# Mus musculus Fdft1 Squalene synthase [P53798]

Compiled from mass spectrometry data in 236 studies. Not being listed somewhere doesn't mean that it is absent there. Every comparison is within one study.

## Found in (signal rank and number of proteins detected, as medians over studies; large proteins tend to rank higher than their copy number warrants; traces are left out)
germinal vesicle oocytes: rank 450 of 3800 (2 studies, 400 to 500)
MIN6 cells: rank 780 of 8300 (1 study)
metaphase II oocytes: rank 400 of 1600 (1 study)
oocytes: rank 780 of 2800 (6 studies, 200 to 2500)
mini-oocytes: rank 1200 of 6000 (1 study)
intestinal epithelial cells: rank 1300 of 7300 (1 study)
full-grown oocytes: rank 960 of 3200 (2 studies, 830 to 1100)
dorsal root ganglion: rank 1600 of 7900 (3 studies, 1100 to 1600)
granulosa cells: rank 1000 of 3200 (1 study)
oocytes and preimplantation embryos: rank 920 of 2600 (1 study)
1-cell embryo: rank 810 of 2000 (2 studies, 440 to 1200)
embryo head: rank 1600 of 7400 (1 study)
spinal cord neural stem cells: rank 1400 of 5400 (1 study)
hippocampal neurons: rank 1900 of 8000 (1 study)
MII oocytes: rank 1500 of 5200 (3 studies, 650 to 1600)
ovary: rank 1700 of 5900 (1 study)
hepatocytes: rank 2000 of 7100 (2 studies, 1800 to 2200)
pancreatic cancer organoids: rank 1800 of 5100 (1 study)
cortical neurons (Mus musculus with West Nile virus): rank 1800 of 4800 (1 study)
cortical neurons: rank 1900 of 5500 (7 studies, 1300 to 4600)
sciatic nerve: rank 2100 of 5800 (4 studies, 510 to 3100)
colon epithelium (Mus musculus with Citrobacter rodentium): rank 2300 of 6300 (1 study)
late 1-cell embryo: rank 2100 of 5200 (2 studies, 1900 to 2400)
retinal progenitor cells: rank 2000 of 4700 (1 study)
gastruloids: rank 2100 of 5000 (1 study)
pluripotent stem cells: rank 2600 of 7000 (1 study)
neural stem cells: rank 2400 of 6000 (2 studies, 1800 to 3000)
colon epithelial cells: rank 2600 of 6800 (3 studies, 1400 to 3300)
embryonic cerebral cortex: rank 2600 of 6200 (2 studies, 2400 to 2700)
cortical astrocytes: rank 2700 of 6500 (1 study)
activated CD4+ T cells: rank 2300 of 4600 (2 studies, 2100 to 2400)
cancer-associated fibroblasts: rank 2500 of 5500 (1 study)
liver: rank 2500 of 5300 (50 studies, middle half 2000 to 2900)
lymph node fibroblastic reticular cells: rank 1800 of 2800 (1 study)
primary neurons: rank 3300 of 9200 (1 study)
C2C12 myotubes: rank 2600 of 5300 (2 studies, 2400 to 2700)
lens: rank 2000 of 3100 (2 studies)
gastric epithelial cells: rank 2400 of 4400 (1 study)
sperm: rank 2400 of 4600 (2 studies, 2100 to 2800)
spinal cord stem cell cultures: rank 2600 of 4900 (1 study)
embryonic stem cells: rank 2700 of 5500 (16 studies, middle half 1900 to 3000)
cultured hippocampal neurons: rank 2500 of 4400 (1 study)
testis: rank 3300 of 7800 (4 studies, 2700 to 4700)
posterior presomitic mesoderm: rank 3300 of 7400 (1 study)
anterior presomitic mesoderm: rank 3300 of 7500 (1 study)
head: rank 2900 of 5800 (1 study)
somites: rank 3400 of 7500 (1 study)
paw skin: rank 3300 of 6900 (2 studies, 2700 to 3900)
activated B cells: rank 3500 of 7800 (2 studies, 3200 to 3700)
primary myoblasts: rank 2600 of 4100 (1 study)
ileum: rank 3100 of 6100 (1 study)
embryonic fibroblasts: rank 3300 of 6700 (13 studies, middle half 1900 to 3600)
neocortex: rank 2900 of 5100 (1 study)
round spermatids: rank 3200 of 6100 (2 studies, 2600 to 3700)
J774A.1 cells: rank 3200 of 5900 (1 study)
astrocytes: rank 3400 of 6800 (2 studies, 2700 to 4100)
NSC-34 cells: rank 3300 of 6300 (1 study)
CGR8 cells: rank 3200 of 6000 (1 study)
cortico-hippocampal neurons: rank 2600 of 4000 (1 study)
Th2 cells: rank 3600 of 7200 (1 study)
fibroblasts: rank 3800 of 7900 (1 study)
CLU177 cells: rank 2800 of 4100 (1 study)
colon: rank 4100 of 8800 (3 studies, 3000 to 4300)
spermatogonia: rank 3700 of 7300 (1 study)
cortex: rank 3600 of 6700 (1 study)
small intestine epithelium: rank 3100 of 4900 (1 study)
brain: rank 3600 of 6500 (8 studies, middle half 2400 to 4900)
stomach: rank 4000 of 8000 (2 studies, 3700 to 4400)
small cell lung cancer cells: rank 3500 of 5700 (1 study)
γδT17 cells: rank 3600 of 6100 (1 study)
N9 microglia: rank 3700 of 6300 (1 study)
spinal cord: rank 3400 of 5300 (2 studies, 2200 to 4700)
NIH-3T3 cells: rank 3900 of 6800 (3 studies, 2800 to 4600)
lung adenocarcinoma cells: rank 3600 of 5500 (1 study)
blood progenitor cells: rank 4400 of 8300 (1 study)
Neuro-2a cells: rank 4200 of 7200 (2 studies, 3700 to 4600)
MutuDC cells: rank 3900 of 6400 (1 study)
pancreatic cancer cells: rank 4100 of 7100 (1 study)
MEF cells: rank 3500 of 5100 (1 study)
pancreatic islets: rank 4600 of 8500 (2 studies, 3700 to 5500)
hippocampus: rank 4400 of 7700 (3 studies, 4300 to 5200)
prefrontal cortex: rank 4200 of 6400 (1 study)
subcutaneous adipose tissue: rank 4800 of 8700 (1 study)
distal colon: rank 4000 of 6000 (1 study)
visceral adipose tissue: rank 4900 of 8700 (1 study)
cardiac outflow tract: rank 4100 of 6200 (1 study)
CD8+ T cells: rank 4400 of 6900 (7 studies, 2500 to 4600)
ML-1 cells: rank 4500 of 7000 (1 study)
B cells: rank 4700 of 7500 (1 study)
cytotoxic T cells: rank 4500 of 6800 (3 studies, 4200 to 4700)
forebrain: rank 4800 of 7600 (1 study)
gonadal white adipocytes: rank 4800 of 7600 (1 study)
BV-2 cells: rank 4700 of 7100 (2 studies, 3700 to 5600)
T cells: rank 4800 of 7400 (1 study)
CD4+ T cells: rank 4900 of 7400 (2 studies)
cultured microglia: rank 4800 of 7000 (1 study)
retina: rank 5000 of 7300 (1 study)
kidney: rank 5500 of 8200 (2 studies, 3800 to 7100)
IMG microglial cells: rank 5500 of 8300 (1 study)
thalamus: rank 6100 of 8800 (1 study)

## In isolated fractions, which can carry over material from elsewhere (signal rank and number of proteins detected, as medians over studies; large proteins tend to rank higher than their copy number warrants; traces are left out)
bone marrow, membranes: rank 1400 of 8500 (1 study)
small intestinal epithelial cells, membranes: rank 1300 of 6400 (1 study)
liver, nuclear extract: rank 1600 of 6500 (1 study)

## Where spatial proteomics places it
endoplasmic reticulum: cortical neurons, primary neurons
endoplasmic reticulum and golgi apparatus: E14TG2a cells

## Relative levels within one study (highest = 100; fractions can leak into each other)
liver 100, brain 29, kidney 17
MII oocytes 100, late 1-cell embryo 73, late 2-cell embryo 20
MII oocytes 100, late 1-cell embryo 61, late 2-cell embryo 34, 8-cell embryo 24, down to morula 13
liver 100, brain 21, kidney 18
dorsal spinal cord 100, dorsal root ganglion 91, paw skin 45, sciatic nerve 15
fractions of neural stem cells: whole 100, nucleus 90, cytosol 32
fractions of 4T1 cells: blebbisomes 100, motile vesicles 27, 2800 g pellet 12, large extracellular vesicles 7, down to small extracellular vesicles 7

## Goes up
LPS + IL-4 stimulation vs naive — primary B cells from mouse lymph nodes, activated in culture — quantified only in LPS + IL-4 (n=3)
activated vs naive — primary B cells from mouse lymph nodes — quantified only in Activated control (n=3)
LPS and IL-4 (24 h) vs naive — CD19+ B cells sorted from lymph nodes of adult C57BL/6 mice — quantified only in LPS + IL-4 (n=3)
anti-CD40 (40 h) vs naive — B cells purified from lymph nodes of adult C57BL/6 mice — quantified only in CD40 (n=3)
anti-CD40 + IL-4 (40 h) vs naive — B cells purified from lymph nodes of adult C57BL/6 mice — quantified only in CD40 + IL-4 (n=3)
anti-IgM (40 h) vs naive — B cells purified from lymph nodes of adult C57BL/6 mice — quantified only in IgM (n=3)
anti-IgM + anti-CD40 (40 h) vs naive — B cells purified from lymph nodes of adult C57BL/6 mice — quantified only in IgM + CD40 (n=3); this study has 2 more such comparisons
methyl beta-cyclodextrin (24 h) vs vehicle — membrane fraction of bone marrow cells from INR leukemic mice cultured ex vivo — 2.4x (n=3)
CD3/CD28 activation for 48 h vs non-stimulated, empty vector — primary CD4+ T cells from mice transduced with an empty vector — 2.1x (n=4)
CD3/CD28 stimulation for 48 h vs not stimulated, Foxk1 knockout — CD8+ T cells from wild-type mice — quantified only in KO 48 h (n=4)
epithelial Dhps deletion vs floxed control, both infected with Citrobacter rodentium — isolated colonic epithelial cells of mice — 2.4x (n=3)
wild-type C. rodentium-attached cells (6 dpi) vs uninfected — EpCAM+ colonic epithelial cells sorted from distal colon of C57BL/6 mice — 3.7x (n=3)
CRM12 C. rodentium-attached cells (6 dpi) vs uninfected — EpCAM+ colonic epithelial cells sorted from distal colon of C57BL/6 mice — 3.4x (n=3)
Hpb infection (day 14) vs naive, in control mice — duodenum of adult MCPT5WT x ST2f/f littermate control mice — 2.3x (n=4)
Hpb infection (day 14) vs naive, in mast cell ST2 cKO mice — duodenum of adult MCPT5Cre x ST2f/f mast cell ST2 conditional knockout mice — 3.9x (n=4)
2i + LIF medium vs serum + LIF medium — 46C mouse embryonic stem cells — 1.9x (n=2)
48 h vs 0 h — mouse embryonic stem cell-derived gastruloids — 2.4x (n=3)
72 h vs 0 h — mouse embryonic stem cell-derived gastruloids — 1.5x (n=3)
Kras G12D induction (doxycycline 24 h) vs uninduced — mouse iKras pancreatic ductal adenocarcinoma cells — 3.1x (n=2)
wild-type Citrobacter rodentium infection vs uninfected — intestinal epithelial cells isolated from the colon of mice — 1.7x (n=2)
ischemia-reperfusion injury vs sham, both on control diet — kidney of male mice — 1.6x (n=3)
ischemia-reperfusion injury vs sham, both on methionine-deprived diet — kidney of male mice — 2.9x (n=3)
DEN-induced tumor vs saline-treated liver — mitochondria isolated from liver of adult C3H/HeJ mice — 3.6x (n=8)
DEN-induced tumor vs nontumor tissue of DEN-treated mice — mitochondria isolated from liver of adult C3H/HeJ mice — 6.3x (n=9)
Apc/Smad4 intestinal cancer cachexia vs wild-type littermates, males — liver of C57BL/6N-background mice — 1.6x (n=2)
SEKI melanoma xenograft cachexia vs tumour-free controls, males — liver of BALB/c nude mice — 1.4x (n=2)
Coasy ASO vs control ASO, both on CDAHFD — liver of mice — 1.8x (n=6)
IMT vs vehicle, both on a high-fat diet — liver tissue of adult male C57BL/6N mice on a high-fat diet — 3.5x (n=3)
high-fat diet vs normal chow diet — liver of adult male C57BL/6J mice — 4.3x (n=2)
4 weeks vs 1 week of age — liver of C57BL/6J mice — 2.7x (n=10)
hepatocyte Tsc1 knockout with RagA GTP vs wild type — livers of adult female mice after 24 h fasting — 1.3x (n=4)
lanifibranor (30 mg/kg, 21 days) vs vehicle — liver of female Lal-/- (lysosomal acid lipase-deficient) mice — 2.2x (n=4)
450 mOsm/l medium vs 350 mOsm/l control, both at 37 °C — quiescent primary lung fibroblasts from mice, grown to confluence in culture — 2.2x (n=2)
IgE, IL-4 and IL-33 vs untreated — cultured primary mouse mast cells — 1.5x (n=4)
osmotic stress (sucrose 450 mosm/L, 24 h) vs control medium, both mock transfected — mouse embryonic fibroblast (MEF) cells — 2.5x (n=5)
osmotic stress (sucrose 450 mosm/L, 24 h) vs control medium, both Bpgm knockdown — mouse embryonic fibroblast (MEF) cells — 2.9x (n=5)
postnatal day 5 vs day 2 — oocytes isolated from mouse ovaries — 6.7x (n=6)
postnatal day 15 vs day 10 — oocytes isolated from mouse ovaries — 2.5x (n=6)
cerulein-induced acute pancreatitis vs sham — pancreas of mice — 1.9x (n=6)
beta-cell Vps41 knockout vs floxed control — pancreatic islets of female mice — 3.4x (n=3)
ERK inhibitor (24 h) vs DMSO — primary myoblasts isolated from mouse gastrocnemius muscle and expanded in culture — 2.9x (n=3)
imiquimod with vehicle gel vs vehicle gel only — back skin of adult mice — 1.5x (n=6)
fluvastatin pre-treatment vs none, both LPS + IL-4 in normal medium — splenic B cells from adult C57BL/6J mice — 1.9x (n=4)
cholesterol-free vs normal medium, both LPS + IL-4 — splenic B cells from adult C57BL/6J mice — 2.6x (n=4)
cold (5 °C) vs thermoneutral (30 °C), 3 weeks — subcutaneous white adipose tissue of male C57BL/6J mice — 3.2x (n=5)

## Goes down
Eif4a1 knockout vs wild type — splenic B cells from Cd23-cre mice activated for 24 h on CD40L-expressing feeder cells with IL-4 — 4.3x (n=3)
4 weeks vs 1 week of age — brain of C57BL/6J mice — 2.7x (n=9)
Mtch2 siRNA knockdown vs control siRNA — mitochondria isolated from immortalized mouse brown adipocytes differentiated in culture — 2x (n=4)
sorafenib vs DMSO — C2C12 mouse myotubes — quantified only in DMSO control (n=3)
Beng50 vs untreated, wild-type cells — cultured mouse cells with wild-type ZNG1 — 2.6x (n=4)
cycloheximide vs none, during 4.5 h anti-CD3 restimulation, wild type — in vitro activated cytotoxic T lymphocytes from mouse, maintained in IL-2 — 2.3x (n=4)
CYLD-deficient vs wild-type, day 4 of reprogramming — mouse embryonic fibroblasts and early iPSC colonies during reprogramming with Yamanaka factors — 1.9x (n=3)
day 3 vs day 0 of reprogramming, CYLD-deficient — mouse embryonic fibroblasts and early iPSC colonies during reprogramming with Yamanaka factors — 2.5x (n=3)
200 nM halofuginone (5 h) vs untreated, in eIF2α S/S cells — mouse embryonic fibroblasts with wild-type eIF2α (S/S) — 1.3x (n=2)
CLPP siRNA vs non-targeting control siRNA — mouse embryonic fibroblasts — 3.8x (n=4)
1.5 mM IMT (48 h) vs untreated control — mouse embryonic fibroblasts — 3.9x (n=4)
serum/LIF steady state vs 2iL ground state — mouse E14Tg2a embryonic stem cells — 2.5x (n=3)
2iL to serum/LIF for 1 day vs 2iL — mouse E14Tg2a embryonic stem cells — 2x (n=3)
2iL to serum/LIF for 3 days vs 2iL — mouse E14Tg2a embryonic stem cells — 1.7x (n=3)
Elp3 knockout vs control, both DMSO — mouse EPP2 pancreatic cancer cells with doxycycline-induced Cas9 — 1.6x (n=5)
Ctu1 knockout vs control, both with 50 nM rapamycin — mouse EPP2 pancreatic cancer cells with doxycycline-induced Cas9 — 2.3x (n=5)
Elp3 knockout vs control, both with 50 nM rapamycin — mouse EPP2 pancreatic cancer cells with doxycycline-induced Cas9 — 2.3x (n=5)
Kdm5b knockout pool vs wild type, both with 50 mM ethanol for 24 h — immortalized adult-derived mouse microglial (IMG) cells — 1.6x (n=3)
late 2-cell embryos vs late 1-cell embryos — late 2-cell embryos of B6D2F1 mice vs late 1-cell embryos of B6D2F1 mice — 3.6x (n=2)
2% cholesterol vs none, both Coasy ASO on CDAHFD — liver of mice — 20x (n=6)
HPRT1 DsiRNA lipid nanoparticles vs no lipid nanoparticles, wild type — liver of mice — 4.1x (n=3)
deprescribed polypharmacy vs continued polypharmacy — liver of aged male C57BL/6J mice — 5.3x (n=8)
partial hepatectomy vs control — liver of mice — 1.8x (n=7)
high-fat diet vs normal chow diet — liver of mice — 2.5x (n=8)
Neisseria OMVs (50 µg/mL, 24 h) vs PBS — mouse macrophages in culture — 3.9x (n=3)
tirapazamine-resistant subline (kept in 5 µM tirapazamine) vs parental line — mouse MH22a hepatoma cells — 1.3x (n=3)
4F mini-oocytes (day 21) vs in vivo fully grown oocytes — oocyte-like cells (mini-oocytes) induced in culture from mouse embryonic stem cells vs fully grown oocytes collected from ovaries of mice — 1.5x (n=3)
8F mini-oocytes (day 21) vs in vivo fully grown oocytes — oocyte-like cells (mini-oocytes) induced in culture from mouse embryonic stem cells vs fully grown oocytes collected from ovaries of mice — 2.4x (n=3)
4-hydroxytamoxifen-induced Wnk1 deletion vs ethanol — Wnk1 fl/- MLL-AF9 mouse leukaemia cells grown in culture — 1.5x (n=4)
14-week-old vs 4-week-old females — sciatic nerve of C57BL/6J mice — 5.4x (n=3)
spared nerve injury vs sham surgery, 7 days after — sciatic nerve of 4-week-old female mice — 1.8x (n=6)
spared nerve injury vs sham surgery, 14 days after — sciatic nerve of 4-week-old female mice — 2.7x (n=5)
spared nerve injury vs sham surgery, 7 days after — sciatic nerve of 4-week-old male mice — 2x (n=6)
spared nerve injury vs sham surgery, 14 days after — sciatic nerve of 4-week-old male mice — 2.7x (n=6)
zileuton vs vehicle gel, both with imiquimod — back skin of adult mice — 1.5x (n=6)
cligosiban vs vehicle gel, both with imiquimod — back skin of adult mice — 1.7x (n=6)
anti-IL-17RA antibody vs vehicle gel, both with imiquimod — back skin of adult mice — 1.7x (n=6)
retinoic acid (36 h) vs untreated — in vitro cultured undifferentiated spermatogonia from mouse testis — 1.4x (n=3)

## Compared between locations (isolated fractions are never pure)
brain capillary fraction vs whole brain lysate — Mus musculus — 2.5x lower (n=4)
BFP-positive vs reporter-negative cells — FACS-sorted cells from mouse embryonic stem cell-derived gastruloids — 1.7x higher (n=3)
kidney vs liver, ZT4 — Mus musculus nuclear extract — 5x lower (n=3)
kidney vs liver, ZT7 — Mus musculus nuclear extract — 9.3x lower (n=3)
kidney vs liver, ZT10 — Mus musculus nuclear extract — 19x lower (n=3)
liver vs brain — Mus musculus — 3.4x higher (n=2)
liver vs brain — Mus musculus — 4.7x higher (n=2)
lung vs liver, ZT7 — Mus musculus nuclear extract — 18x lower (n=3)
lung vs liver, ZT10 — Mus musculus nuclear extract — 26x lower (n=3)
nucleus vs cytosol — mouse neural stem cells — 2.4x higher (n=4)